Proteins in pilocarpine-stimulated eccrine sweat from healthy human volunteers [1-223 of 895]

Eccrine sweat was collected from the inner forearm of fasting, well-hydrated healthy adult men and women. Sweating was stimulated by pilocarpine iontophoresis, in which a small current drives pilocarpine, a muscarinic agonist that activates the sweat glands, into the skin, and the sweat was then gathered in a Macroduct coil collector, as in the standard clinical sweat test. Each person's sample was digested and analysed separately by label-free shotgun proteomics.

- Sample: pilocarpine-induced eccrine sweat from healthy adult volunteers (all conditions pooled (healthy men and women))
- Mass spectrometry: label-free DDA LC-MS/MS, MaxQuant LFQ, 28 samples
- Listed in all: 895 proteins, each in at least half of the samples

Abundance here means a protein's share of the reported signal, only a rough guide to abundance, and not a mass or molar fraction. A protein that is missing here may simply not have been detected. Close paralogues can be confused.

gene	accession	protein	amount (%)	detected_in
DCD	P81605	Dermcidin	19	28/28
AZGP1	P25311	Zinc-alpha-2-glycoprotein	12	28/28
PIP	P12273	Prolactin-inducible protein	7.6	28/28
MUCL1	Q96DR8	Mucin-like protein 1	6.8	28/28
CSTA	P01040	Cystatin-A	5.7	28/28
CASP14	P31944	Caspase-14	4.8	28/28
PYGM	P00489	Glycogen phosphorylase, muscle form	2.6	28/28
SCGB1D2	O95969	Secretoglobin family 1D member 2	2	28/28
UBA52/RPS27A/UBB/…	P62987	Ubiquitin-ribosomal protein eL40 fusion protein	1.6	28/28
KRT14	P02533	Keratin, type I cytoskeletal 14	1.2	28/28
FLG	P20930	Filaggrin	1.2	28/28
KRT16	P08779	Keratin, type I cytoskeletal 16	1	28/28
GGCT	O75223	Gamma-glutamylcyclotransferase	0.92	28/28
KRT6B	P04259	Keratin, type II cytoskeletal 6B	0.81	28/28
ALB	P02768	Albumin	0.81	28/28
TGM3	Q08188	Protein-glutamine gamma-glutamyltransferase E	0.8	28/28
KRT6A	P02538	Keratin, type II cytoskeletal 6A	0.78	28/28
PYGB	P11216	Glycogen phosphorylase, brain form	0.77	28/28
CLU	P10909	Clusterin	0.71	28/28
PSAP	P07602	Prosaposin	0.69	28/28
KRT17	Q04695	Keratin, type I cytoskeletal 17	0.65	28/28
KRT19	P08727	Keratin, type I cytoskeletal 19	0.64	28/28
TXN	P10599	Thioredoxin	0.63	28/28
CPE	P16870	Carboxypeptidase E	0.62	28/28
KRT77	Q7Z794	Keratin, type II cytoskeletal 1b	0.6	28/28
DSC1	Q08554	Desmocollin-1	0.59	28/28
SBSN	Q6UWP8	Suprabasin	0.44	28/28
CAT	P04040	Catalase	0.42	28/28
PYGL	P06737	Glycogen phosphorylase, liver form	0.42	28/28
ARG1	P05089	Arginase-1	0.42	28/28
KRT5	P13647	Keratin, type II cytoskeletal 5	0.39	28/28
GAPDH	P04406	Glyceraldehyde-3-phosphate dehydrogenase	0.37	28/28
CALML5	Q9NZT1	Calmodulin-like protein 5	0.35	28/28
SOD1	P00441	Superoxide dismutase [Cu-Zn]	0.34	28/28
CPA4	Q9UI42	Carboxypeptidase A4	0.34	28/28
GOLM1	Q8NBJ4	Golgi membrane protein 1	0.33	28/28
VCL	P18206	Vinculin	0.3	28/28
DSG1	Q02413	Desmoglein-1	0.3	28/28
KRT13	P13646	Keratin, type I cytoskeletal 13	0.27	28/28
CTSH	P09668	Pro-cathepsin H	0.25	28/28
LAMP1	P11279	Lysosome-associated membrane glycoprotein 1	0.25	28/28
PRR4	Q16378	Proline-rich protein 4	0.23	28/28
ENO1	P06733	Alpha-enolase	0.23	28/28
ANXA2/ANXA2P2	P07355	Annexin A2	0.21	28/28
FMOD	Q06828	Fibromodulin	0.19	28/28
NUCB1	Q02818	Nucleobindin-1	0.19	28/28
KRT4	P19013	Keratin, type II cytoskeletal 4	0.18	28/28
FLNA	P21333	Filamin-A	0.18	28/28
CTSD	P07339	Cathepsin D	0.18	28/28
KRT8	P05787	Keratin, type II cytoskeletal 8	0.17	28/28
GGH	Q92820	Gamma-glutamyl hydrolase	0.17	28/28
SERPINB7	O75635	Serpin B7	0.16	28/28
GM2A	P17900	Ganglioside GM2 activator	0.16	28/28
WFDC12	Q8WWY7	WAP four-disulfide core domain protein 12	0.16	28/28
ACTG1/ACTB	P63261	Actin, cytoplasmic 2	0.16	28/28
CST6	Q15828	Cystatin-M	0.16	28/28
TPI1	P60174	Triosephosphate isomerase	0.16	28/28
LDHA	P00338	L-lactate dehydrogenase A chain	0.15	28/28
PEBP1	P30086	Phosphatidylethanolamine-binding protein 1	0.15	28/28
KRT79	Q5XKE5	Keratin, type II cytoskeletal 79	0.14	28/28
KRT7	P08729	Keratin, type II cytoskeletal 7	0.14	28/28
SERPINB12	Q96P63	Serpin B12	0.14	28/28
S100A7	P31151	Protein S100-A7	0.13	28/28
FLG2	Q5D862	Filaggrin-2	0.13	28/28
HSPA1B/HSPA1A	P0DMV9	Heat shock 70 kDa protein 1B	0.12	28/28
DBI	P07108	Acyl-CoA-binding protein	0.12	28/28
DSP	P15924	Desmoplakin	0.12	28/28
FLNB	O75369	Filamin-B	0.12	28/28
PRDX1	Q06830	Peroxiredoxin-1	0.11	28/28
PDCD6IP	Q8WUM4	Programmed cell death 6-interacting protein	0.11	28/28
SERPINB3	P29508	Serpin B3	0.11	28/28
GSN	P06396	Gelsolin	0.1	28/28
CD59	P13987	CD59 glycoprotein	0.1	28/28
HSPA8	P11142	Heat shock cognate 71 kDa protein	0.1	28/28
SERPINB8	P50452	Serpin B8	0.099	28/28
PKM	P14618	Pyruvate kinase PKM	0.099	28/28
BLMH	Q13867	Bleomycin hydrolase	0.098	28/28
HSPA2	P54652	Heat shock-related 70 kDa protein 2	0.097	28/28
CDSN	Q15517	Corneodesmosin	0.097	28/28
KLK11	Q9UBX7	Kallikrein-11	0.097	28/28
PARK7	Q99497	Parkinson disease protein 7	0.096	28/28
LY6D	Q14210	Lymphocyte antigen 6D	0.09	27/28
CAPN1	P07384	Calpain-1 catalytic subunit	0.087	28/28
PPIA	P62937	Peptidyl-prolyl cis-trans isomerase A	0.087	28/28
ALDOA	P04075	Fructose-bisphosphate aldolase A	0.086	28/28
CTSB	P07858	Cathepsin B	0.085	28/28
DMKN	Q6E0U4	Dermokine	0.083	28/28
PGK1	P00558	Phosphoglycerate kinase 1	0.079	28/28
SERPINB4	P48594	Serpin B4	0.079	28/28
SELENBP1	Q13228	Methanethiol oxidase	0.078	28/28
PRDX2	P32119	Peroxiredoxin-2	0.076	28/28
PSMA7	O14818	Proteasome subunit alpha type-7	0.075	28/28
SPINK5	Q9NQ38	Serine protease inhibitor Kazal-type 5	0.075	28/28
LFNG	Q8NES3	Beta-1,3-N-acetylglucosaminyltransferase lunatic fringe	0.072	28/28
SERPINA12	Q8IW75	Serpin A12	0.072	28/28
SERPINB1	P30740	Leukocyte elastase inhibitor	0.071	28/28
HEXB	P07686	Beta-hexosaminidase subunit beta	0.068	28/28
A2ML1	A8K2U0	Alpha-2-macroglobulin-like protein 1	0.067	28/28
LGALS3	P17931	Galectin-3	0.067	28/28
NPC2	P61916	NPC intracellular cholesterol transporter 2	0.067	28/28
GSS	P48637	Glutathione synthetase	0.067	28/28
TALDO1	P37837	Transaldolase	0.066	28/28
IL36G	Q9NZH8	Interleukin-36 gamma	0.065	28/28
LGALS3BP	Q08380	Galectin-3-binding protein	0.065	28/28
GSTP1	P09211	Glutathione S-transferase P	0.063	28/28
RNASE7	Q9H1E1	Ribonuclease 7	0.059	28/28
LYPD3	O95274	Ly6/PLAUR domain-containing protein 3	0.059	28/28
CPM	P14384	Carboxypeptidase M	0.059	28/28
MYH9	P35579	Myosin-9	0.058	28/28
YWHAE	P62258	14-3-3 protein epsilon	0.058	28/28
ATRN	O75882	Attractin	0.056	28/28
DSC3	Q14574	Desmocollin-3	0.055	28/28
DNASE2	O00115	Deoxyribonuclease-2-alpha	0.055	28/28
TGM1	P22735	Protein-glutamine gamma-glutamyltransferase K	0.055	28/28
THBS1	P07996	Thrombospondin-1	0.053	28/28
IGHG1	P0DOX5	Immunoglobulin gamma-1 heavy chain	0.053	28/28
KLK8	O60259	Kallikrein-8	0.05	28/28
CALM3/CALM2/CALM1	P0DP25	Calmodulin-3	0.049	28/28
CTSA	P10619	Lysosomal protective protein	0.048	28/28
FABP5	Q01469	Fatty acid-binding protein 5	0.047	28/28
HSP90AB1	P08238	Heat shock protein HSP 90-beta	0.047	28/28
ANXA5	P08758	Annexin A5	0.046	28/28
HSPA5	P11021	Endoplasmic reticulum chaperone BiP	0.046	28/28
DAG1	Q14118	Dystroglycan 1	0.046	28/28
NUCB2	P80303	Nucleobindin-2	0.044	28/28
QSOX1	O00391	Sulfhydryl oxidase 1	0.043	28/28
GOT1	P17174	Aspartate aminotransferase, cytoplasmic	0.042	28/28
MYH14	Q7Z406	Myosin-14	0.042	28/28
GPI	P06744	Glucose-6-phosphate isomerase	0.041	28/28
MELTF	P08582	Melanotransferrin	0.041	28/28
IGHG3	P01860	Immunoglobulin heavy constant gamma 3	0.04	28/28
YWHAZ	P63104	14-3-3 protein zeta/delta	0.04	28/28
HSP90AA1	P07900	Heat shock protein HSP 90-alpha	0.039	28/28
PSMA5	P28066	Proteasome subunit alpha type-5	0.039	28/28
SERPINB6	P35237	Serpin B6	0.038	28/28
ANXA11	P50995	Annexin A11	0.038	28/28
MDH1	P40925	Malate dehydrogenase, cytoplasmic	0.037	28/28
NEU2	Q9Y3R4	Sialidase-2	0.037	28/28
C11orf54	Q9H0W9	Ester hydrolase C11orf54	0.036	28/28
S100A9	P06702	Protein S100-A9	0.036	28/28
NUTF2	P61970	Nuclear transport factor 2	0.035	27/28
ALDH9A1	P49189	4-trimethylaminobutyraldehyde dehydrogenase	0.035	27/28
KLK7	P49862	Kallikrein-7	0.035	27/28
SDF4	Q9BRK5	45 kDa calcium-binding protein	0.035	28/28
CTBS	Q01459	Di-N-acetylchitobiase	0.035	28/28
NPM1	P06748	Nucleophosmin	0.035	27/28
OBP2B	Q9NPH6	Odorant-binding protein 2b	0.035	28/28
SERPINB13	Q9UIV8	Serpin B13	0.033	28/28
CALML3	P27482	Calmodulin-like protein 3	0.033	28/28
EIF6	P56537	Eukaryotic translation initiation factor 6	0.033	28/28
NUDT5	Q9UKK9	ADP-sugar pyrophosphatase	0.033	28/28
IDS	P22304	Iduronate 2-sulfatase	0.033	28/28
GRN	P28799	Progranulin	0.033	28/28
ARHGDIB	P52566	Rho GDP-dissociation inhibitor 2	0.032	25/28
PLBD2	Q8NHP8	Putative phospholipase B-like 2	0.032	28/28
COPB2	P35606	Coatomer subunit beta'	0.032	28/28
YWHAB	P31946	14-3-3 protein beta/alpha	0.032	28/28
S100A8	P05109	Protein S100-A8	0.031	28/28
SFN	P31947	14-3-3 protein sigma	0.031	28/28
HSP90B1	P14625	Endoplasmin	0.031	28/28
IQGAP1	P46940	Ras GTPase-activating-like protein IQGAP1	0.03	28/28
YWHAG	P61981	14-3-3 protein gamma	0.029	28/28
GLRX	P35754	Glutaredoxin-1	0.029	28/28
CANT1	Q8WVQ1	Soluble calcium-activated nucleotidase 1	0.029	28/28
IGHG2	P01859	Immunoglobulin heavy constant gamma 2	0.029	28/28
GNS	P15586	N-acetylglucosamine-6-sulfatase	0.029	28/28
EEF1A1/EEF1A1P5/EEF1A2	P68104	Elongation factor 1-alpha 1	0.028	28/28
GALNT7	Q86SF2	N-acetylgalactosaminyltransferase 7	0.028	28/28
P4HB	P07237	Protein disulfide-isomerase	0.028	28/28
PSMB7	Q99436	Proteasome subunit beta type-7	0.027	28/28
IGKC	P01834	Immunoglobulin kappa constant	0.027	28/28
CSTB	P04080	Cystatin-B	0.027	28/28
DTD1	Q8TEA8	D-aminoacyl-tRNA deacylase 1	0.027	28/28
HAL	P42357	Histidine ammonia-lyase	0.026	28/28
IDH1	O75874	Isocitrate dehydrogenase [NADP] cytoplasmic	0.026	28/28
YWHAH	Q04917	14-3-3 protein eta	0.026	28/28
YWHAQ	P27348	14-3-3 protein theta	0.025	28/28
LAMP2	P13473	Lysosome-associated membrane glycoprotein 2	0.025	28/28
PSMA1	P25786	Proteasome subunit alpha type-1	0.025	28/28
LDHB	P07195	L-lactate dehydrogenase B chain	0.025	25/28
FASN	P49327	Fatty acid synthase	0.024	28/28
SIAE	Q9HAT2	Sialate O-acetylesterase	0.024	28/28
PRDX6	P30041	Peroxiredoxin-6	0.024	28/28
TUFT1	Q9NNX1	Tuftelin	0.024	26/28
FURIN	P09958	Furin	0.023	28/28
PRCP	P42785	Lysosomal Pro-X carboxypeptidase	0.023	28/28
IGHG4	P01861	Immunoglobulin heavy constant gamma 4	0.023	28/28
CREG1	O75629	Protein CREG1	0.023	28/28
GSTM3	P21266	Glutathione S-transferase Mu 3	0.023	28/28
NME2/NME2P1	P22392	Nucleoside diphosphate kinase B	0.022	28/28
B2M	P61769	Beta-2-microglobulin	0.022	23/28
ALDH7A1	P49419	Alpha-aminoadipic semialdehyde dehydrogenase	0.021	28/28
RNASET2	O00584	Ribonuclease T2	0.021	28/28
SCPEP1	Q9HB40	Retinoid-inducible serine carboxypeptidase	0.021	28/28
NME1	P15531	Nucleoside diphosphate kinase A	0.021	28/28
PSMB1	P20618	Proteasome subunit beta type-1	0.021	28/28
SERPINB2	P05120	Plasminogen activator inhibitor 2	0.021	28/28
THSD4	Q6ZMP0	Thrombospondin type-1 domain-containing protein 4	0.021	28/28
CBR3	O75828	Carbonyl reductase [NADPH] 3	0.02	28/28
SLURP1	P55000	Secreted Ly-6/uPAR-related protein 1	0.02	27/28
DPP7	Q9UHL4	Dipeptidyl peptidase 2	0.02	28/28
ALAD	P13716	Delta-aminolevulinic acid dehydratase	0.02	28/28
GLO1	Q04760	Lactoylglutathione lyase	0.02	28/28
PSMA6	P60900	Proteasome subunit alpha type-6	0.02	28/28
MIF	P14174	Macrophage migration inhibitory factor	0.02	27/28
H4C1	P62805	Histone H4	0.02	28/28
CPNE3	O75131	Copine-3	0.019	28/28
CTSV	O60911	Cathepsin L2	0.019	28/28
KRT82	Q9NSB4	Keratin, type II cuticular Hb2	0.019	19/28
PGAM1	P18669	Phosphoglycerate mutase 1	0.019	28/28
QPCT	Q16769	Glutaminyl-peptide cyclotransferase	0.018	28/28
GANAB	Q14697	Neutral alpha-glucosidase AB	0.018	28/28
MSN	P26038	Moesin	0.018	28/28
CAPNS2	Q96L46	Calpain small subunit 2	0.018	28/28
EEF2	P13639	Elongation factor 2	0.018	28/28
AGA	P20933	N(4)-(beta-N-acetylglucosaminyl)-L-asparaginase	0.018	28/28
MDH2	P40926	Malate dehydrogenase, mitochondrial	0.017	28/28
PSMA4	P25789	Proteasome subunit alpha type-4	0.017	28/28
ADAM10	O14672	Disintegrin and metalloproteinase domain-containing protein 10	0.017	28/28
PDCD6	O75340	Programmed cell death protein 6	0.017	28/28
PLEC	Q15149	Plectin	0.017	28/28
CTSC	P53634	Dipeptidyl peptidase 1	0.017	28/28
UBA1	P22314	Ubiquitin-like modifier-activating enzyme 1	0.016	27/28

The most abundant proteins are secreted products typical of sweat and sweat glands, led by the antimicrobial peptide dermcidin, zinc-alpha-2-glycoprotein, prolactin-inducible protein, mucin-like protein 1 and secretoglobin 1D2. Epidermal proteins such as cystatin-A, caspase-14, filaggrin, transglutaminase 3 and many keratins are also prominent, reflecting contact of the sweat with the outer skin layers during collection. Plasma proteins such as albumin rank well below these secreted proteins.